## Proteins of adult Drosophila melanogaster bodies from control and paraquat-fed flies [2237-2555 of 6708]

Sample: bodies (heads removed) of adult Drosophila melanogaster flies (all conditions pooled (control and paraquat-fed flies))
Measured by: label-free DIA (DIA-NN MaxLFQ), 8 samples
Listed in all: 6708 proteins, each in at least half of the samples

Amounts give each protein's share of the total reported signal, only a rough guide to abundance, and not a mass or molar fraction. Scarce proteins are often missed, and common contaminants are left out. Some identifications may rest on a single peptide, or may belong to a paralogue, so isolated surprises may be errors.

| rank | symbol | accession | name | amount (ppm) |
| --- | --- | --- | --- | --- |
| 2237 | Dmel\CG8349 | Q7KTJ2 | CMP/dCMP-type deaminase domain-containing protein | 37 |
| 2238 | Cyp4p1 | Q9V558 | Cytochrome P450 4p1 | 37 |
| 2239 | CG17041 | B7YZE5 | Uncharacterized protein, isoform E | 37 |
| 2240 | Dmel\CG12935 | Q7JW07 | LD08826p | 37 |
| 2241 | mRpL10 | Q9VPL3 | Large ribosomal subunit protein uL10m | 37 |
| 2242 | Dmel\CG6891 | Q9VWQ7 | Coactosin-like protein | 37 |
| 2243 | Dmel\CG11892 | Q7K025 | GH09761p | 37 |
| 2244 | Hydr1 | A1Z7Q7 | Alpha/beta hydrolase 1, isoform A | 37 |
| 2245 | Naa40 | Q9VAI4 | N-alpha-acetyltransferase 40 | 37 |
| 2246 | Sph242 | Q95RS6 | Phenoloxidase-activating factor 2 | 37 |
| 2247 | Nt5a | Q961B3 | 5'-nucleotidase domain-containing protein 1 | 37 |
| 2248 | Adgf-A | Q9VVK5 | Adenosine deaminase | 37 |
| 2249 | Coq5 | Q9VYF8 | 2-methoxy-6-polyprenyl-1,4-benzoquinol methylase, mitochondrial | 37 |
| 2250 | Dmel\CG4957 | Q9VL11 | Transcriptional regulatory protein | 37 |
| 2251 | fmt | M9PEH8 | Fiery mountain, isoform D | 37 |
| 2252 | Dmel\CG9394 | Q9W2L6 | RH02475p | 37 |
| 2253 | iotaTry | P52905 | Trypsin iota | 37 |
| 2254 | Pgm2b | A1Z9V3 | Phosphoglucomutase 2b | 37 |
| 2255 | TyrRS-m | Q9W107 | Tyrosine--tRNA ligase, mitochondrial | 37 |
| 2256 | pzg | Q9VP57 | LD15904p | 37 |
| 2257 | Top3beta | O96651 | DNA topoisomerase 3-beta | 37 |
| 2258 | bdl | Q9U4G1 | Protein borderless | 37 |
| 2259 | Dmel\CG13369 | O77425 | Ribokinase | 37 |
| 2260 | sxc | Q7KJA9 | Protein O-GlcNAc transferase | 37 |
| 2261 | Pglym87 | Q9VGB6 | Phosphoglycerate mutase | 37 |
| 2262 | Dmel\CG12355 | A8JNT1 | Uncharacterized protein, isoform B | 37 |
| 2263 | Dmel\CG7514 | Q9VZ94 | Mitochondrial 2-oxoglutarate/malate carrier protein | 37 |
| 2264 | zetaCOP | Q9VV89 | Coatomer subunit zeta | 37 |
| 2265 | pr | P48611 | 6-pyruvoyl tetrahydrobiopterin synthase | 37 |
| 2266 | SelT | Q9VMV6 | Thioredoxin reductase-like selenoprotein T homolog CG3887 | 37 |
| 2267 | mindy3 | Q9VWN5 | Ubiquitin carboxyl-terminal hydrolase MINDY-3 homolog | 37 |
| 2268 | mRpS17 | Q9W199 | GEO07594p1 | 37 |
| 2269 | scramb2 | Q9VZW1 | Phospholipid scramblase | 37 |
| 2270 | AspRS-m | M9PDL2 | Aspartyl-tRNA synthetase, mitochondrial, isoform D | 37 |
| 2271 | Dmel\CG6834 | Q9VGJ7 | FI23918p1 | 37 |
| 2272 | Fmo-2 | Q7K3U4 | Flavin-containing monooxygenase | 37 |
| 2273 | Aprt | P12426 | Adenine phosphoribosyltransferase | 37 |
| 2274 | mRpS11 | Q9VEN6 | Mitochondrial ribosomal protein S11 | 37 |
| 2275 | clone | B7Z0D3 | BCL2-associated athanogene 6 | 37 |
| 2276 | Dmel\CG13833 | Q9VCS2 | Short-chain dehydrogenase/reductase 3 | 37 |
| 2277 | Synd | A0A0B4KH28 | Syndapin, isoform C | 37 |
| 2278 | Rbcn-3B | Q9W543 | Rabconnectin-3B, isoform A | 37 |
| 2279 | Gfat2 | Q9VAW3 | Glutamine--fructose-6-phosphate transaminase (isomerizing) | 36 |
| 2280 | CG9966 | Q4V566 | IP13478p | 36 |
| 2281 | uzip | P10379 | Protein unzipped | 36 |
| 2282 | Dmel\CG33127 | Q86B58 | IP10114p | 36 |
| 2283 | sicily | Q9VYS5 | NADH dehydrogenase (ubiquinone) complex I, assembly factor 6 homolog | 36 |
| 2284 | Hykk | Q9VJ68 | Hydroxylysine kinase | 36 |
| 2285 | Pex14 | Q9VPB8 | Peroxin-14 | 36 |
| 2286 | Nadsyn | Q9VYA0 | Glutamine-dependent NAD(+) synthetase | 36 |
| 2287 | Pur-alpha | Q9V4D9 | Purine-rich binding protein-alpha, isoform B | 36 |
| 2288 | Dmel\CG30373 | A1Z7B8 | GEO08456p1 | 36 |
| 2289 | PF1 | Q9W410 | PHD finger protein 12 | 36 |
| 2290 | Nubp1 | Q9VJI9 | Cytosolic Fe-S cluster assembly factor Nubp1 homolog | 36 |
| 2291 | Hem | P55162 | Membrane-associated protein Hem | 36 |
| 2292 | mtd | A0A0B4K620 | Mustard, isoform V | 36 |
| 2293 | GstT3 | E1JJS1 | Glutathione S transferase T3, isoform B | 36 |
| 2294 | vig2 | Q9VBX3 | Vig2, isoform B | 36 |
| 2295 | Dmel\CG10165 | Q9VIU6 | ascorbate ferrireductase (transmembrane) | 36 |
| 2296 | RanGAP | Q9VIW3 | Ran GTPase-activating protein | 36 |
| 2297 | Vps60 | Q9VVI9 | Charged multivesicular body protein 5 | 36 |
| 2298 | Spn28Da | Q0E8V6 | Serpin 28Da | 36 |
| 2299 | lic | O62602 | Licorne | 36 |
| 2300 | Faf2 | Q9VJ58 | Fas-associated factor 2, isoform A | 36 |
| 2301 | anon-35F/36A | Q9NK57 | NIF3-like protein 1 | 36 |
| 2302 | Dhc98D | Q9VAV5 | Dynein heavy chain at 89D, isoform B | 36 |
| 2303 | Rab32 | A1Z7S3 | Rab32, isoform B | 36 |
| 2304 | Dmel\CG14285 | Q9VE10 | WD_REPEATS_REGION domain-containing protein | 36 |
| 2305 | mRpL16 | Q9W547 | 39S ribosomal protein L16, mitochondrial | 36 |
| 2306 | Gli | Q7KT70 | FI18641p1 | 36 |
| 2307 | EloB | O44226 | Elongin B | 36 |
| 2308 | Dmel\CG9706 | A0A4D6K3L8 | Uncharacterized protein, isoform C | 36 |
| 2309 | osi | Q9VJG4 | Electron transfer flavoprotein regulatory factor 1 homolog | 36 |
| 2310 | Dmel\CG5805 | Q9VC40 | GH22160p | 36 |
| 2311 | ArgRS | Q9VXN4 | Probable arginine--tRNA ligase, cytoplasmic | 36 |
| 2312 | Dmel\CG6908 | Q9VGJ6 | Uncharacterized protein, isoform A | 36 |
| 2313 | Dys | Q9VDW6 | Dystrophin, isoforms A/C/F/G/H | 36 |
| 2314 | RagA-B | Q9VHJ4 | GH04846p | 36 |
| 2315 | Cortactin | Q9VDF4 | Cortactin, isoform A | 36 |
| 2316 | Ctl2 | Q9VAP3 | Choline transporter-like 2 | 36 |
| 2317 | Sarm | Q6IDD9 | NAD(+) hydrolase sarm1 | 36 |
| 2318 | Dmel\CG6218 | Q9VF86 | GlcNAc kinase | 36 |
| 2319 | fbl | Q9NHN2 | Fumble | 36 |
| 2320 | betaTub60D | P08841 | Tubulin beta-3 chain | 36 |
| 2321 | TM9SF3 | Q9VRN1 | Transmembrane 9 superfamily member | 35 |
| 2322 | Ubc10 | Q7K738 | Ubiquitin-conjugating enzyme E2-18 kDa | 35 |
| 2323 | GCR1 | Q9V9U0 | RE35358p | 35 |
| 2324 | Chro | Q86BS3 | Chromator, isoform A | 35 |
| 2325 | mRpL11 | Q9VFJ2 | Large ribosomal subunit protein uL11m | 35 |
| 2326 | Dmel\CG13492 | Q8MLU9 | DUF753 domain-containing protein | 35 |
| 2327 | Cog2 | Q9VF78 | Conserved oligomeric Golgi complex subunit 2 | 35 |
| 2328 | iPLA2-VIA | Q7KUD4 | Calcium-independent phospholipase A2 VIA, isoform B | 35 |
| 2329 | Vps13D | Q9VU08 | Intermembrane lipid transfer protein Vps13D | 35 |
| 2330 | Tango2 | Q9VYA8 | Transport and Golgi organization protein 2 | 35 |
| 2331 | dpr10 | Q9VT83 | Defective proboscis extension response 10, isoform A | 35 |
| 2332 | Dmel\CG3788 | Q8T8S2 | Uridine phosphorylase | 35 |
| 2333 | SkpB | Q7KJ69 | GEO01805p1 | 35 |
| 2334 | mrva | Q9VS47 | Lysosomal dipeptide transporter MFSD1 | 35 |
| 2335 | TrxT | Q8IFW4 | Thioredoxin-T | 35 |
| 2336 | Q9VKZ7_DROME | Q9VKZ7 | Nicalin | 35 |
| 2337 | mRpL30 | Q9W4I3 | 39S ribosomal protein L30, mitochondrial | 35 |
| 2338 | BomBc3 | Q9VD48 | Bomanin bicipital 3, isoform A | 35 |
| 2339 | mIF2 | Q9VAV2 | FI21480p1 | 35 |
| 2340 | galectin | Q9VPI6 | Galectin | 35 |
| 2341 | Slmap | Q9W5R5 | Sarcolemmal membrane-associated protein | 35 |
| 2342 | Nubp2 | Q9VPD2 | Cytosolic Fe-S cluster assembly factor Nubp2 homolog | 35 |
| 2343 | BcDNA:GH28351 | Q9VI08 | GH28351p | 35 |
| 2344 | cg12493 | Q9VZ88 | AT07585p | 35 |
| 2345 | alpha-Est1 | Q9VIC3 | Alpha-Esterase-1 | 35 |
| 2346 | Dnaaf5 | Q8INF7 | Dynein axonemal assembly factor 5 | 35 |
| 2347 | Dmel\CG9921 | Q9VXH4 | RE16337p | 35 |
| 2348 | dl | P15330 | Embryonic polarity protein dorsal | 35 |
| 2349 | Dmel\CG11073 | Q9W294 | Flapper, isoform A | 35 |
| 2350 | Dmel\CG6733 | Q9VCQ9 | N-acyl-aliphatic-L-amino acid amidohydrolase | 35 |
| 2351 | Snap24 | Q9VH76 | Synaptosomal-associated protein | 35 |
| 2352 | Dic2 | Q9VDM3 | Dicarboxylate carrier 2 | 35 |
| 2353 | boly | Q7JVN4 | Borrelly | 35 |
| 2354 | CaMKI | Q7JMV3 | Calcium/calmodulin dependent protein kinase I | 35 |
| 2355 | lola | Q867Z4 | Longitudinals lacking protein, isoforms F/I/K/T | 35 |
| 2356 | Dmel\CG6830 | Q9VGJ8 | RE03989p | 35 |
| 2357 | EMC4 | Q9VNQ3 | ER membrane protein complex subunit 4 | 35 |
| 2358 | Usp1 | Q8I077 | BcDNA.LD22910 | 35 |
| 2359 | Dmel\CG4908 | Q9VL22 | BCS1-like protein | 35 |
| 2360 | CHKov2 | Q9VBS0 | CHK domain ov2 | 35 |
| 2361 | JYalpha | A8QI34 | Sodium/potassium-transporting ATPase subunit alpha | 35 |
| 2362 | epsilonCOP | Q9Y0Y5 | Coatomer subunit epsilon | 35 |
| 2363 | Dmel\CG3061 | Q9VFP0 | RH07106p | 34 |
| 2364 | Pex11ab | Q7JZE1 | Peroxin 11 | 34 |
| 2365 | Rtn4ip1 | Q8IPZ3 | NAD(P)H oxidoreductase RTN4IP1, mitochondrial | 34 |
| 2366 | nonA | Q04047 | Protein no-on-transient A | 34 |
| 2367 | mago | P49028 | Protein mago nashi | 34 |
| 2368 | Ttc7 | Q7KN74 | Tetratricopeptide repeat domain 7, isoform A | 34 |
| 2369 | aru | Q8IPW1 | Arouser, isoform A | 34 |
| 2370 | Crk | Q9XYM0 | Adapter molecule Crk | 34 |
| 2371 | Dmel\CG9084 | A0A0B4KEL2 | Phospholipid scramblase | 34 |
| 2372 | Srr | Q9VHF0 | L-serine deaminase | 34 |
| 2373 | twit | Q9VII3 | UPAR/Ly6 domain-containing protein twit | 34 |
| 2374 | Elmod | Q9VI65 | LD01482p | 34 |
| 2375 | Rae1 | Q9W2E7 | Protein Rae1 | 34 |
| 2376 | mRpS33 | Q9VEV5 | Small ribosomal subunit protein mS33 | 34 |
| 2377 | Dmel\CG43319 | A0A0B4K6K5 | Seminal fluid protein | 34 |
| 2378 | psidin | Q9VDQ7 | Phagocyte signaling-impaired protein | 34 |
| 2379 | Dmel\CG11147 | Q9VMM9 | RH61964p | 34 |
| 2380 | Dmel\CG8086 | M9PB71 | Uncharacterized protein, isoform I | 34 |
| 2381 | Cyp305a1 | Q9VW43 | Probable cytochrome P450 305a1 | 34 |
| 2382 | Su(var)205 | P05205 | Heterochromatin protein 1 | 34 |
| 2383 | pinta | Q9VD09 | Retinol-binding protein pinta | 34 |
| 2384 | vnc | Q9VT75 | N-terminal amino-acid N(alpha)-acetyltransferase NatA | 34 |
| 2385 | Papss | Q8IQV1 | 3'-phosphoadenosine-5'-phosphosulfate synthase | 34 |
| 2386 | VGlut2 | Q7K2N3 | Sialin | 34 |
| 2387 | Fnta | Q9VR31 | Farnesyl transferase alpha, isoform A | 34 |
| 2388 | wol | Q9VLQ1 | Dolichyl-phosphate beta-glucosyltransferase | 34 |
| 2389 | Dmel\CG1441 | Q7K3T3 | Fatty acyl-CoA reductase | 34 |
| 2390 | Trabd | Q9VG01 | RE12073p | 34 |
| 2391 | tws | P36872 | Protein phosphatase PP2A 55 kDa regulatory subunit | 34 |
| 2392 | CROT | Q9VB02 | Carnitine O-octanoyltransferase, isoform A | 34 |
| 2393 | Dmel\CG9667 | Q9VHV6 | RE31520p | 34 |
| 2394 | dare | Q9V3T9 | NADPH:adrenodoxin oxidoreductase, mitochondrial | 34 |
| 2395 | Gmppb | Q7JZB4 | Mannose-1-phosphate guanylyltransferase catalytic subunit beta | 34 |
| 2396 | SLIRP1 | Q0KHQ1 | GEO13361p1 | 34 |
| 2397 | Dmel\CG17691 | Q7PLE6 | 2-oxoisovalerate dehydrogenase subunit beta, mitochondrial | 34 |
| 2398 | OtopLa | E1JJE6 | Otopetrin-like a, isoform C | 34 |
| 2399 | anon-WO0140519.111 | Q9W172 | CG3483 protein | 34 |
| 2400 | Pykl4 | Q9VVH0 | AT14039p | 34 |
| 2401 | Sgt1 | Q9VHT3 | CG9617 protein | 34 |
| 2402 | Ttc19 | Q8SYD0 | Tetratricopeptide repeat protein 19 homolog, mitochondrial | 33 |
| 2403 | kl-5 | Q5LJN5 | Male fertility factor kl5 | 33 |
| 2404 | Lamp1 | Q9V9S0 | Lysosome-associated membrane glycoprotein 5 | 33 |
| 2405 | Snap25 | P36975 | Synaptosomal-associated protein 25 | 33 |
| 2406 | CG4968 | Q9VL00 | Ubiquitin thioesterase otubain-like | 33 |
| 2407 | Dmel\CG4562 | A0A0B4KGI0 | Multidrug resistance protein 5, isoform E | 33 |
| 2408 | CG31722-B | Q9VKP4 | MIP04751p | 33 |
| 2409 | wrd | Q8IN89 | Well-rounded, isoform B | 33 |
| 2410 | CG8810 | A1Z933 | GEO02273p1 | 33 |
| 2411 | Ppt1 | Q9W3C7 | Palmitoyl-protein thioesterase 1 | 33 |
| 2412 | mRpL28 | Q9VMX0 | Large ribosomal subunit protein bL28m | 33 |
| 2413 | mge | Q9VZL1 | Mitochondrial import receptor subunit TOM22 homolog | 33 |
| 2414 | CG2159 | Q8I941 | GH16843p | 33 |
| 2415 | SNF4Agamma | Q9VDD2 | LD22662p | 33 |
| 2416 | Phk-3 | Q9W0X2 | GEO07322p1 | 33 |
| 2417 | DmP29 | Q9W0X3 | LD24657p | 33 |
| 2418 | shep | Q8MSV2 | Protein alan shepard | 33 |
| 2419 | mRpL46 | Q9W086 | 39S ribosomal protein L46, mitochondrial | 33 |
| 2420 | CG10038 | Q95RN0 | FAM172 family protein homolog CG10038 | 33 |
| 2421 | Acbp7 | Q9VQI6 | LD25952p | 33 |
| 2422 | Ugt50B3 | Q8SYL7 | UDP-glucuronosyltransferase | 33 |
| 2423 | Ccdc13 | Q9VV90 | FI23334p1 | 33 |
| 2424 | Dmel\CG5112 | Q9VBQ5 | LD38433p | 33 |
| 2425 | Cdk5 | P48609 | Cyclin-dependent kinase 5 homolog | 33 |
| 2426 | Dmel\CG11550 | Q9V9V4 | CRAL-TRIO domain-containing protein | 33 |
| 2427 | Dmel\CG46459 | A0A6H2EGA2 | Mitochondrial nucleoid factor 1 | 33 |
| 2428 | Dmel\CG15653 | Q9W2M9 | FI16623p1 | 33 |
| 2429 | shg | Q24298 | DE-cadherin | 33 |
| 2430 | BcDNA:LP07417 | Q9W5E7 | LP07417p | 33 |
| 2431 | Mgat1 | Q60GL7 | Alpha1,3-mannose beta1,2-N-acetylglucosaminyltransferase 1 | 33 |
| 2432 | Grasp65 | Q9VW57 | Grasp65 | 33 |
| 2433 | wat | Q8MS59 | Fatty acyl-CoA reductase wat | 33 |
| 2434 | Nup358 | A0A0B4K7J2 | E3 SUMO-protein ligase RanBP2 | 33 |
| 2435 | Dmel\CG32199 | Q9VVQ9 | Procollagen-proline 4-dioxygenase | 33 |
| 2436 | Dmel\CG10031 | Q9VQU0 | BPTI/Kunitz inhibitor domain-containing protein | 33 |
| 2437 | Atg18a | M9PER1 | WD repeat domain phosphoinositide-interacting protein 2 | 33 |
| 2438 | CG12726 | Q9VYC9 | FI16963p1 | 33 |
| 2439 | Nulp1 | Q9Y109 | BcDNA.GH11023 | 33 |
| 2440 | MetRS | A1ZBE9 | Methionine--tRNA ligase, cytoplasmic | 33 |
| 2441 | Not1 | A0A0B4LEZ3 | Not1, isoform H | 33 |
| 2442 | NitFhit | O76464 | Nitrilase and fragile histidine triad fusion protein NitFhit | 33 |
| 2443 | Dmel\CG13097 | Q9VLK1 | U3 small nucleolar ribonucleoprotein protein MPP10 | 33 |
| 2444 | Anp32a | Q9V895 | Acidic leucine-rich nuclear phosphoprotein 32 family member A | 33 |
| 2445 | Acyp2 | Q9VF36 | Acylphosphatase-2 | 33 |
| 2446 | l(2)37Bb | Q9VJ10 | FAD-dependent oxidoreductase domain-containing protein 1 homolog | 33 |
| 2447 | Dmel\CG1304 | Q9VRD1 | trypsin | 33 |
| 2448 | Rrp5 | Q9VC94 | rRNA biogenesis protein RRP5 | 33 |
| 2449 | Dmel\CG6707 | Q9VT69 | Phosphatidylinositol-4,5-bisphosphate 4-phosphatase | 33 |
| 2450 | Dmel\CG8861 | Q9VHF9 | Uncharacterized protein, isoform B | 33 |
| 2451 | Mob2 | Q8IQG1 | MOB kinase activator-like 2 | 33 |
| 2452 | Gns | Q5BIL9 | SD21168p | 33 |
| 2453 | CG12973 | Q9VP43 | MIP05510p | 33 |
| 2454 | faf | P55824 | Probable ubiquitin carboxyl-terminal hydrolase FAF | 32 |
| 2455 | CG5100 | Q9VPD7 | LD41948p | 32 |
| 2456 | Dmel\CG13901 | Q9W0M5 | Protein DPCD | 32 |
| 2457 | Paf-AHalpha | Q9VXP4 | Platelet-activating factor acetylhydrolase IB subunit beta homolog | 32 |
| 2458 | Mtx2 | Q9VW58 | LD33138p | 32 |
| 2459 | BG:DS00797.2 | X2JAD3 | Glucose-6-phosphate 1-epimerase | 32 |
| 2460 | GstT2 | A1Z7X7 | Glutathione S transferase T2 | 32 |
| 2461 | goe | Q9XZ14 | Protein gone early | 32 |
| 2462 | Alas | O18680 | 5-aminolevulinate synthase | 32 |
| 2463 | Ciao1 | Q7K1Y4 | Probable cytosolic iron-sulfur protein assembly protein Ciao1 | 32 |
| 2464 | Dmel\CG1572 | Q9VYX8 | LD04844p | 32 |
| 2465 | sw | Q24246 | Cytoplasmic dynein 1 intermediate chain | 32 |
| 2466 | Drat | Q961L4 | Death resistor Adh domain containing target, isoform C | 32 |
| 2467 | EG:140G11.5 | Q9U1K7 | Thioredoxin domain-containing protein 17 | 32 |
| 2468 | SCaMC | Q0E8F2 |  | 32 |
| 2469 | Fitm2 | Q9VRJ2 | Acyl-coenzyme A diphosphatase FITM2 | 32 |
| 2470 | Dmel\CG11835 | Q9VPR2 | Transcription factor BTF3 | 32 |
| 2471 | cmb | Q9VU76 | Combover, isoform A | 32 |
| 2472 | Lsp2 | Q24388 | Larval serum protein 2 | 32 |
| 2473 | homer | Q0E8S7 | Homer, isoform E | 32 |
| 2474 | Atx2 | Q8SWR8 | Ataxin-2 homolog | 32 |
| 2475 | Coq7 | Q9W3W4 | 5-demethoxyubiquinone hydroxylase, mitochondrial | 32 |
| 2476 | Dmel\CG11857 | A0A140SRF8 | Uncharacterized protein, isoform C | 32 |
| 2477 | Paip1 | Q7K581 | SD01637p | 32 |
| 2478 | Ciz1 | Q9VT61 | Ciz1 zinc finger protein, isoform A | 32 |
| 2479 | Strip | Q8IRD5 | AT25231p | 32 |
| 2480 | Dmel\CG9380 | Q0E8V8 | MIP09469p | 32 |
| 2481 | CG1307 | O97067 | Probable peptidyl-tRNA hydrolase 2 | 32 |
| 2482 | Dmel\CG14964 | Q9VZT8 | Myomesin and myosin binding protein | 32 |
| 2483 | PGRP-SB1 | Q70PY2 | Peptidoglycan-recognition protein SB1 | 32 |
| 2484 | Cpr64Ac | Q9VZG0 | Cuticular protein 64Ac | 32 |
| 2485 | CG10417 | Q7K4Q5 | Probable protein phosphatase CG10417 | 32 |
| 2486 | Cyp6a8 | Q27593 | Cytochrome P450 6a8 | 32 |
| 2487 | Dm GMCdelta1 | Q9VY06 | FI04917p | 32 |
| 2488 | Dmel\CG17637 | Q9VPD9 | MFS domain-containing protein | 32 |
| 2489 | Csl4 | Q9VKJ4 | Csl4 | 32 |
| 2490 | Sp7 | Q9V3Z2 | Serine protease 7 | 32 |
| 2491 | Tango1 | Q9VMA7 | Transport and Golgi organization protein 1 | 32 |
| 2492 | Sf3b1 | Q9VPR5 | Splicing factor 3b subunit 1, isoform A | 32 |
| 2493 | Lamtor3 | Q9VJD2 | Ragulator complex protein LAMTOR3 homolog | 32 |
| 2494 | blanks | Q9VRL8 | Blanks | 32 |
| 2495 | Ced-12 | Q9VKB2 | Ced-12 | 32 |
| 2496 | CSN4 | Q9V345 | COP9 signalosome complex subunit 4 | 32 |
| 2497 | dpy | M9PB30 | Dumpy, isoform Q | 32 |
| 2498 | anon-WO0140519.32 | Q8IPJ1 | Uncharacterized protein, isoform E | 31 |
| 2499 | Tsp | Q9VM97 | Thrombospondin, isoform A | 31 |
| 2500 | Gbs-76A | Q9VVY3 | Glycogen-binding subunit 76A | 31 |
| 2501 | CG10616 | Q9VTX8 | Protein odr-4 homolog | 31 |
| 2502 | Dmel\CG8043 | Q9VHN4 | GH14121p | 31 |
| 2503 | Dmel\CG14630 | Q9W5B5 | Gamma-butyrobetaine dioxygenase | 31 |
| 2504 | mRpL45 | Q9VCX3 | Large ribosomal subunit protein mL45 | 31 |
| 2505 | Dmel\CG5080 | Q7K3E2 | LD34147p | 31 |
| 2506 | Caf1-55 | Q24572 | Chromatin assembly factor 1 p55 subunit | 31 |
| 2507 | Pdp | Q9W3Q1 | GM14286p | 31 |
| 2508 | RNaseX25 | Q9VSC3 | Ribonuclease X25 | 31 |
| 2509 | trsn | Q7JVK6 | Component 3 of promoter of RISC | 31 |
| 2510 | Ptp4E | Q9W4F5 | Protein-tyrosine-phosphatase | 31 |
| 2511 | Dmel\CG5131 | Q9VJD0 | Mitochondrial inner membrane protease ATP23 | 31 |
| 2512 | CG18238 | Q6NL44 | GH28815p | 31 |
| 2513 | mahe | Q9W3M7 | RNA helicase | 31 |
| 2514 | Dmel\CG9917 | Q9VXH7 | FI17510p1 | 31 |
| 2515 | cg16820 | Q9VK11 | GH15921p | 31 |
| 2516 | Dmel\CG14830 | Q9VS39 | FI19525p1 | 31 |
| 2517 | Dmel\CG9673 | Q9VXC7 | trypsin | 31 |
| 2518 | Gpo3 | Q7KTA9 | Glycerol-3-phosphate dehydrogenase | 31 |
| 2519 | Cp190 | Q24478 | Centrosome-associated zinc finger protein Cp190 | 31 |
| 2520 | Ndae1 | Q8IPI3 | Anion exchange protein | 31 |
| 2521 | Dmel\CG5854 | Q9VCF8 | LD23561p | 31 |
| 2522 | mRpS34 | Q9VV39 | Mitochondrial ribosomal protein S34 | 31 |
| 2523 | boca | Q8T9B6 | LDLR chaperone boca | 31 |
| 2524 | TwdlT | Q9VB86 | LP07342p | 31 |
| 2525 | Rab9 | Q9VIW6 | small monomeric GTPase | 31 |
| 2526 | Dmel\CG3625 | Q9VPN0 | GH04039p | 31 |
| 2527 | Dmel\CG12766 | Q9VZK8 | Aldo_ket_red domain-containing protein | 31 |
| 2528 | etaTry | P42279 | Trypsin eta | 31 |
| 2529 | AGO2 | Q9VUQ5 | Protein argonaute-2 | 31 |
| 2530 | Caper | Q9VM49 | Caper, isoform A | 31 |
| 2531 | Ae2 | Q9VT48 | Anion exchange protein | 31 |
| 2532 | DCTN1-p150 | P13496 | Dynactin subunit 1 | 31 |
| 2533 | Doa | P49762 | Serine/threonine-protein kinase Doa | 31 |
| 2534 | Dmel\CG7084 | Q9VD40 | RH23644p | 31 |
| 2535 | Akt | Q8INB9 | RAC serine/threonine-protein kinase | 31 |
| 2536 | Bet3 | Q9VSY8 | Trafficking protein particle complex subunit | 31 |
| 2537 | qkr58E-2 | Q9W254 | Quaking related 58E-2, isoform A | 31 |
| 2538 | LSm7 | Q9VJI7 | U6 snRNA-associated Sm-like protein LSm7 | 31 |
| 2539 | alc | A1Z7Q8 | Alicorn, isoform A | 31 |
| 2540 | COX7AL | Q9VHR9 | Cytochrome c oxidase subunit 7A-like | 31 |
| 2541 | TBCB | A1ZBM2 | Tubulin-binding cofactor B | 31 |
| 2542 | CG32795 | Q9U1M2 | Transmembrane protein 120 homolog | 31 |
| 2543 | Coq4 | Q9VVG6 | Ubiquinone biosynthesis protein COQ4 homolog, mitochondrial | 31 |
| 2544 | RpS15Ab | Q7KR04 | Small ribosomal subunit protein uS8B | 31 |
| 2545 | pnut | P40797 | Protein peanut | 30 |
| 2546 | CG1733 | Q960J9 | LD47544p | 30 |
| 2547 | CDC50 | Q9VXG0 | Cell cycle control protein 50A | 30 |
| 2548 | anon-WO0118547.410 | Q9VC28 | 60S ribosome subunit biogenesis protein NIP7 homolog | 30 |
| 2549 | l(2)k05819 | Q9VQZ1 | Lethal (2) k05819, isoform A | 30 |
| 2550 | RhoGEF2 | A1ZAN6 | Rho guanine nucleotide exchange factor 2, isoform D | 30 |
| 2551 | CG5707-RA | D5SHT6 | MIP21537p | 30 |
| 2552 | Dmel\CG7791 | A1Z6H6 | Peptidase_M3 domain-containing protein | 30 |
| 2553 | Dmel\CG6195 | Q9VDV2 | AT06125p | 30 |
| 2554 | promL | P82295 | Prominin-like protein | 30 |
| 2555 | Dmel\CG2246 | Q9VA53 | GH23275p | 30 |